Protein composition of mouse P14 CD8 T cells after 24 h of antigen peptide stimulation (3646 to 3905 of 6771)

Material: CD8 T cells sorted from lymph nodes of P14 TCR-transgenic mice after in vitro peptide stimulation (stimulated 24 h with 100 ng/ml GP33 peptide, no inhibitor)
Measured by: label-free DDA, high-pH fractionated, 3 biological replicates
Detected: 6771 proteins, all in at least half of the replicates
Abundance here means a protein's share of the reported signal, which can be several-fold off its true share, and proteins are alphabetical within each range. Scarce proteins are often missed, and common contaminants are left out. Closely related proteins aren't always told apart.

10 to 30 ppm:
Alanine--tRNA ligase, mitochondrial (Aars2) [Q14CH7]; Lysophosphatidylserine lipase ABHD12 (Abhd12) [Q99LR1]; Short/branched chain specific acyl-CoA dehydrogenase, mitochondrial (Acadsb) [Q9DBL1]; Manganese-dependent ADP-ribose/CDP-alcohol diphosphatase (Adprm) [Q99KS6]; 1-acyl-sn-glycerol-3-phosphate acyltransferase gamma (Agpat3) [Q9D517]; Activator of 90 kDa heat shock protein ATPase homolog 2 (Ahsa2) [Q8N9S3]; Microtubule organization protein AKNA (Akna) [Q80VW7]; 1,5-anhydro-D-fructose reductase (Akr1e2) [Q9DCT1]; N-acetylglucosamine-6-phosphate deacetylase (Amdhd2) [Q8JZV7]; Arf-GAP with Rho-GAP domain, ANK repeat and PH domain-containing protein 1 (Arap1) [Q4LDD4]; Cotranscriptional regulator ARB2A (Arb2a) [Q3TNH5]; Rho GTPase-activating protein 27 (Arhgap27) [A2AB59]; ATP synthase F(0) complex subunit k, mitochondrial (Atp5mk) [Q78IK2]; V-type proton ATPase subunit G 1 (Atp6v1g1) [Q9CR51]; Methylglutaconyl-CoA hydratase, mitochondrial (Auh) [Q9JLZ3].
Aurora kinase A (Aurka) [P97477]; Branched-chain alpha-ketoacid dehydrogenase kinase (Bckdk) [O55028]; Apoptosis regulator Bcl-2 (Bcl2) [P10417]; B-cell CLL/lymphoma 7 protein family member B (Bcl7b) [Q921K9]; BEN domain-containing protein 3 (Bend3) [Q6PAL0]; BMP-2-inducible protein kinase (Bmp2k) [Q91Z96]; Golgi-resident adenosine 3',5'-bisphosphate 3'-phosphatase (Bpnt2) [Q80V26]; Integrator complex assembly factor BRAT1 (Brat1) [Q8C3R1]; Bromodomain-containing protein 7 (Brd7) [O88665]; Bromodomain-containing protein 8 (Brd8) [Q8R3B7]; Fanconi anemia group J protein homolog (Brip1) [Q5SXJ3]; BRO1 domain-containing protein BROX (Brox) [Q8K2Q7]; Peregrin (Brpf1) [B2RRD7]; Coiled-coil domain-containing protein 9 (Ccdc9) [Q8VC31]; T-cell surface glycoprotein CD3 delta chain (Cd3d) [P04235].
Chromodomain Y-like protein (Cdyl) [Q9WTK2]; Centrosomal protein of 57 kDa (Cep57) [Q8CEE0]; Centrosomal protein of 97 kDa (Cep97) [Q9CZ62]; Choline/ethanolaminephosphotransferase 1 (Cept1) [Q8BGS7]; Cytosolic iron-sulfur assembly component 3 (Ciao3) [Q7TMW6]; Protein capicua homolog (Cic) [Q924A2]; Methylosome subunit pICln (Clns1a) [Q61189]; Citramalyl-CoA lyase, mitochondrial (Clybl) [Q8R4N0]; CCR4-NOT transcription complex subunit 4 (Cnot4) [Q8BT14]; Protein canopy homolog 3 (Cnpy3) [Q9DAU1]; Conserved oligomeric Golgi complex subunit 1 (Cog1) [Q9Z160]; Cytochrome c oxidase subunit 6B1 (Cox6b1) [P56391]; CST complex subunit CTC1 (Ctc1) [Q5SUQ9]; CXXC-type zinc finger protein 1 (Cxxc1) [Q9CWW7]; Death domain-associated protein 6 (Daxx) [O35613].
Dynactin subunit 3 (Dctn3) [Q9Z0Y1]; RNA helicase (Ddx19b) [Q8R3C7]; Diacylglycerol kinase delta (Dgkd) [E9PUQ8]; Disks large homolog 3 (Dlg3) [P70175]; DnaJ homolog subfamily C member 17 (Dnajc17) [Q91WT4]; DnaJ homolog subfamily C member 24 (Dnajc24) [Q91ZF0]; Deoxyhypusine hydroxylase (Dohh) [Q99LN9]; Docking protein 1 (Dok1) [P97465]; 2-(3-amino-3-carboxypropyl)histidine synthase subunit 1 (Dph1) [Q5NCQ5]; Sister chromatid cohesion protein DCC1 (DSCC1) [Q14AI0]; tRNA-dihydrouridine(20) synthase [NAD(P)+]-like (Dus2) [Q9D7B1]; EEF1A lysine methyltransferase 1 (Eef1akmt1) [Q9CY45]; EEF1A lysine methyltransferase 4 (Eef1akmt4/Eef1akmt4-Ece2) [P0DPE0]; EARP and GARP complex-interacting protein 1 (Eipr1) [Q8K0G5]; ER membrane protein complex subunit 4 (Emc4) [Q9CZX9].
Cytosolic endo-beta-N-acetylglucosaminidase (Engase) [Q8BX80]; Transcription and mRNA export factor ENY2 (Eny2) [Q9JIX0]; EPM2A-interacting protein 1 (Epm2aip1) [Q8VEH5]; Splicing factor ESS-2 homolog (Ess2) [O70279]; Exocyst complex component 6 (Exoc6) [Q8R313]; Protein FAM32A (Fam32a) [Q9CR80]; Protein FAM3C (Fam3c) [Q91VU0]; FAST kinase domain-containing protein 5, mitochondrial (Fastkd5) [Q7TMV3]; Fibrinogen beta chain (Fgb) [Q8K0E8]; FYVE, RhoGEF and PH domain-containing protein 3 (Fgd3) [O88842]; FGFR1 oncogene partner 2 homolog (Fgfr1op2) [Q9CRA9]; Forkhead box protein K2 (Foxk2) [Q3UCQ1]; FERM domain-containing protein 8 (Frmd8) [Q3UFK8]; UAP56-interacting factor (Fyttd1) [Q91Z49]; GA-binding protein subunit beta-1 (Gabpb1) [Q00420].
N-acetylgalactosaminyltransferase 7 (Galnt7) [Q80VA0]; Geranylgeranyl pyrophosphate synthase (Ggps1) [Q9WTN0]; DNA replication complex GINS protein PSF1 (Gins1) [Q9CZ15]; Beta-galactosidase (Glb1) [P23780]; Glutamine synthetase (Glul) [P15105]; Glucocorticoid modulatory element-binding protein 1 (Gmeb1) [Q9JL60]; Dihydroxyacetone phosphate acyltransferase (Gnpat) [P98192]; Golgin subfamily A member 4 (Golga4) [Q91VW5]; Glycogen [starch] synthase, muscle (Gys1) [Q9Z1E4]; HAUS augmin-like complex subunit 3 (Haus3) [Q8QZX2]; Hemoglobin subunit beta-1 (Hbb-b1/Hbb-b2) [P02088]; HECT-type E3 ubiquitin transferase (Herc1) [E9PZP8]; E3 ubiquitin-protein ligase HERC2 (Herc2) [Q4U2R1]; 3-keto-steroid reductase/17-beta-hydroxysteroid dehydrogenase 7 (Hsd17b7) [O88736]; HSPB1-associated protein 1 (Hspbap1) [Q8BK58].
Isocitrate dehydrogenase [NADP] cytoplasmic (Idh1) [O88844]; Interleukin-12 receptor subunit beta-1 (Il12rb1) [Q60837]; Inhibitor of growth protein 5 (Ing5) [Q9D8Y8]; Integrator complex subunit 2 (Ints2) [Q80UK8]; Iron-responsive element-binding protein 2 (Ireb2) [Q811J3]; E3 ubiquitin-protein ligase Jade-2 (Jade2) [Q6ZQF7]; Protein jagunal homolog 1 (Jagn1) [Q5XKN4]; Probable JmjC domain-containing histone demethylation protein 2C (Jmjd1c) [Q69ZK6]; Katanin p80 WD40 repeat-containing subunit B1 (Katnb1) [Q8BG40]; KH homology domain-containing protein 4 (Khdc4) [Q3TCX3]; Histone-lysine N-methyltransferase 2C (Kmt2c) [Q8BRH4]; Krev interaction trapped protein 1 (Krit1) [Q6S5J6]; Kynurenine--oxoglutarate transaminase 3 (Kyat3) [Q71RI9]; Lipid droplet-associated hydrolase (Ldah) [Q8BVA5]; LEM domain-containing protein 2 (Lemd2) [Q6DVA0].
LIM and senescent cell antigen-like-containing domain protein 1 (Lims1) [Q99JW4]; Lysophospholipid acyltransferase 5 (Lpcat3) [Q91V01]; Alpha-2-macroglobulin receptor-associated protein (Lrpap1) [P55302]; Protein LSM14 homolog B (Lsm14b) [Q8CGC4]; U6 snRNA-associated Sm-like protein LSm3 (Lsm3) [P62311]; U6 snRNA-associated Sm-like protein LSm6 (Lsm6) [P62313]; E3 ubiquitin-protein transferase MAEA (Maea) [Q4VC33]; Alpha-mannosidase 2C1 (Man2c1) [Q91W89]; Beta-mannosidase (Manba) [Q8K2I4]; Mitogen-activated protein kinase 8 (Mapk8) [Q91Y86]; MAU2 chromatid cohesion factor homolog (Mau2) [Q9D2X5]; Microcephalin (Mcph1) [Q7TT79]; Chromatin modification-related protein MEAF6 (Meaf6) [Q2VPQ9]; Mediator of RNA polymerase II transcription subunit 14 (Med14) [A2ABV5]; Mediator of RNA polymerase II transcription subunit 25 (Med25) [Q8VCB2].
Menin (Men1) [O88559]; Calcium uptake protein 2, mitochondrial (Micu2) [Q8CD10]; Ubiquitin carboxyl-terminal hydrolase MINDY-3 (Mindy3) [Q9CV28]; Putative helicase MOV-10 (Mov10) [P23249]; Mannose-P-dolichol utilization defect 1 protein (Mpdu1) [Q9R0Q9]; Large ribosomal subunit protein uL14m (Mrpl14) [Q9D1I6]; Large ribosomal subunit protein bL9m (Mrpl9) [Q99N94]; Large ribosomal subunit protein mL66 (Mrps18a) [Q99N85]; Translation initiation factor IF-2, mitochondrial (Mtif2) [Q91YJ5]; Methionine synthase reductase (Mtrr) [Q8C1A3]; Myosin-4 (Myh4) [Q5SX39]; N-alpha-acetyltransferase 30 (Naa30) [Q8CES0]; Arylamine N-acetyltransferase 2 (Nat2) [P50295]; NADH dehydrogenase [ubiquinone] 1 alpha subcomplex subunit 5 (Ndufa5) [Q9CPP6]; Complex I intermediate-associated protein 30, mitochondrial (Ndufaf1) [Q9CWX2].
NADH dehydrogenase [ubiquinone] flavoprotein 2, mitochondrial (Ndufv2) [Q9D6J6]; NF-kappa-B inhibitor alpha (Nfkbia) [Q9Z1E3]; Deaminated glutathione amidase (Nit1) [Q8VDK1]; Nucleoside diphosphate kinase homolog 7 (Nme7) [Q9QXL8]; Neurogenic locus notch homolog protein 1 (Notch1) [Q01705]; Nurim (Nrm) [Q8VC65]; 5'-nucleotidase domain-containing protein 3 (Nt5dc3) [Q3UHB1]; Cancer-related nucleoside-triphosphatase homolog (Ntpcr) [Q9CQA9]; Tudor-interacting repair regulator protein (Nudt16l1) [Q8VHN8]; NTF2-related export protein 1 (Nxt1) [Q9QZV9]; ADP-ribose glycohydrolase OARD1 (Oard1) [Q8R5F3]; Ornithine decarboxylase (Odc1) [P00860]; Protein OS-9 (Os9) [Q8K2C7]; Oxysterol-binding protein-related protein 11 (Osbpl11) [Q8CI95]; OTU domain-containing protein 5 (Otud5) [Q3U2S4].
Protein-arginine deiminase type-2 (Padi2) [Q08642]; Platelet-activating factor acetylhydrolase IB subunit alpha1 (Pafah1b3) [Q61205]; Phosphoprotein associated with glycosphingolipid-enriched microdomains 1 (Pag1) [Q3U1F9]; PAX-interacting protein 1 (Paxip1) [Q6NZQ4]; Pyruvate dehydrogenase phosphatase regulatory subunit, mitochondrial (Pdpr) [Q7TSQ8]; PHD finger protein 23 (Phf23) [Q8BSN5]; E3 SUMO-protein ligase PIAS1 (Pias1) [O88907]; GPI-anchor transamidase (Pigk) [Q9CXY9]; GPI-anchor transamidase component PIGU (Pigu) [Q8K358]; Serine/threonine-protein kinase pim-2 (Pim2) [Q62070]; Multifunctional procollagen lysine hydroxylase and glycosyltransferase LH3 (Plod3) [Q9R0E1]; DNA-directed RNA polymerase III subunit RPC4 (Polr3d) [Q91WD1]; DNA-directed RNA polymerase III subunit RPC5 (Polr3e) [Q9CZT4]; Protein phosphatase 1B (Ppm1b) [P36993]; Protein phosphatase 1H (Ppm1h) [Q3UYC0].
Protein phosphatase 1 regulatory subunit 12C (Ppp1r12c) [Q3UMT1]; Protein phosphatase inhibitor 2 (Ppp1r2) [Q9DCL8]; Serine/threonine-protein phosphatase 4 regulatory subunit 1 (Ppp4r1) [Q8K2V1]; Phosphatidylinositol 3,4,5-trisphosphate 3-phosphatase and dual-specificity protein phosphatase PTEN (Pten) [O08586]; Prostaglandin reductase-3 (Ptgr3) [Q8BGC4]; Parathymosin (Ptms) [Q9D0J8]; Receptor-type tyrosine-protein phosphatase S (Ptprs) [B0V2N1]; R3H domain containing 1 (R3hdm1) [E9Q9Q2]; Rab5 GDP/GTP exchange factor (Rabgef1) [Q9JM13]; RAF proto-oncogene serine/threonine-protein kinase (Raf1) [Q99N57]; Ras association domain-containing protein 5 (Rassf5) [Q5EBH1]; RNA-binding protein 12B-A (Rbm12b1) [Q80YR9]; RNA-binding protein 45 (Rbm45) [Q8BHN5]; Transcription factor RelB (Relb) [Q04863]; Rho-related GTP-binding protein RhoH (Rhoh) [Q9D3G9].
2-iminobutanoate/2-iminopropanoate deaminase (Rida) [P52760]; RNA polymerase II-associated protein 1 (Rpap1) [Q80TE0]; Ribonuclease P protein subunit p25-like protein (Rpp25l) [Q99JH1]; Ribonuclease P protein subunit p38 (Rpp38) [Q80UU2]; Regulatory-associated protein of mTOR (Rptor) [Q8K4Q0]; Arginine/serine-rich coiled-coil protein 2 (Rsrc2) [A2RTL5]; RING1 and YY1-binding protein (Rybp) [Q8CCI5]; Sterile alpha motif domain-containing protein 1 (Samd1) [D3YXK1]; Lysosome membrane protein 2 (Scarb2) [O35114]; Selenocysteine lyase (Scly) [Q9JLI6]; Secernin-2 (Scrn2) [Q8VCA8]; Syntenin-1 (Sdcbp) [O08992]; Endophilin-B2 (Sh3glb2) [Q8R3V5]; Histone RNA hairpin-binding protein (Slbp) [P97440]; Mitochondrial dicarboxylate carrier (Slc25a10) [Q9QZD8].
Solute carrier family 25 member 32 (Slc25a32) [Q8BMG8]; Equilibrative nucleoside transporter 1 (Slc29a1) [Q9JIM1]; Solute carrier family 35 member F2 (Slc35f2) [Q7TML3]; Y+L amino acid transporter 2 (Slc7a6) [Q8BGK6]; Stromal membrane-associated protein 1 (Smap1) [Q91VZ6]; Telomerase-binding protein EST1A (Smg6) [P61406]; Nonsense-mediated mRNA decay factor SMG9 (Smg9) [Q9DB90]; Histone-lysine N-methyltransferase SMYD3 (Smyd3) [Q9CWR2]; Small nuclear ribonucleoprotein E (Snrpe) [P62305]; Transcription factor Sp1 (Sp1) [O89090]; Mitochondrial inner membrane m-AAA protease component paraplegin (Spg7) [Q3ULF4]; Syntaxin-11 (Stx11) [Q9D3G5]; Syntaxin-8 (Stx8) [O88983]; Surfeit locus protein 1 (Surf1) [P09925]; Nesprin-1 (Syne1) [Q6ZWR6].
Transforming acidic coiled-coil-containing protein 1 (Tacc1) [Q6Y685]; Transcriptional adapter 1 (Tada1) [Q99LM9]; Transcription initiation factor TFIID subunit 2 (Taf2) [Q8C176]; Transcription initiation factor TFIID subunit 5 (Taf5) [Q8C092]; Transmembrane anterior posterior transformation protein 1 (Tapt1) [Q4VBD2]; TBC1 domain family member 10A (Tbc1d10a) [P58802]; Tubulin-specific chaperone C (Tbcc) [Q8VCN9]; Testis-expressed protein 264 homolog (Tex264) [E9Q137]; Dimethyladenosine transferase 1, mitochondrial (Tfb1m) [Q8JZM0]; Protein-glutamine gamma-glutamyltransferase 2 (Tgm2) [P21981]; 52 kDa repressor of the inhibitor of the protein kinase (Thap12) [Q9CUX1]; Mitochondrial import inner membrane translocase subunit Tim17-A (Timm17a) [Q9Z0V8]; Triokinase/FMN cyclase (Tkfc) [Q8VC30]; Transmembrane protein 11, mitochondrial (Tmem11) [Q8BK08]; Cell cycle control protein 50A (Tmem30a) [Q8VEK0].
TATA element modulatory factor (Tmf1) [B9EKI3]; Target of Myb1 membrane trafficking protein (Tom1) [O88746]; Torsin-1A (Tor1a) [Q9ER39]; T-cell receptor alpha chain constant (Trac) [P01849]; TNF receptor-associated factor 6 (Traf6) [P70196]; Trafficking protein particle complex subunit 9 (Trappc9) [Q3U0M1]; E3 ubiquitin-protein ligase TRIM65 (Trim65) [Q8BFW4]; Cdc42-interacting protein 4 (Trip10) [Q8CJ53]; Activating signal cointegrator 1 (Trip4) [Q9QXN3]; tRNA (adenine(37)-N6)-methyltransferase (Trmo) [Q562D6]; Tumor protein p53-inducible protein 11 (Trp53i11) [Q4QQM4]; Tetratricopeptide repeat protein 33 (Ttc33) [Q9D6K7]; Tubulin monoglutamylase TTLL4 (Ttll4) [Q80UG8]; Transthyretin (Ttr) [P07309]; Ubiquitin-conjugating enzyme E2 H (Ube2h) [P62257].
Ubiquitin-like protein 7 (Ubl7) [Q91W67]; Upstream-binding protein 1 (Ubp1) [Q811S7]; Uridine-cytidine kinase-like 1 (Uckl1) [Q91YL3]; Ubiquitin-fold modifier-conjugating enzyme 1 (Ufc1) [Q9CR09]; E3 ubiquitin-protein ligase UHRF2 (Uhrf2) [Q7TMI3]; RING finger protein unkempt homolog (Unk) [Q8BL48]; Ubiquitin carboxyl-terminal hydrolase 1 (Usp1) [Q8BJQ2]; Ubiquitin carboxyl-terminal hydrolase 37 (Usp37) [Q8C0R0]; Vesicle-associated membrane protein 4 (Vamp4) [O70480]; Vacuolar ATPase assembly protein VMA22 (Vma22) [Q8VE99]; Vacuolar protein sorting-associated protein 45 (Vps45) [P97390]; Vacuolar protein sorting-associated protein 51 homolog (Vps51) [Q3UVL4]; Serine/threonine-protein kinase VRK2 (Vrk2) [Q8BN21]; WD repeat-containing protein 37 (Wdr37) [Q8CBE3]; DNA repair protein complementing XP-C cells homolog (Xpc) [P51612].
Exportin-6 (Xpo6) [Q924Z6]; Zinc finger CCHC domain-containing protein 9 (Zcchc9) [Q8R1J3]; Palmitoyltransferase ZDHHC13 (Zdhhc13) [Q9CWU2]; Zinc finger protein 106 (Znf106) [O88466]; Zinc finger protein 143 (Znf143) [O70230].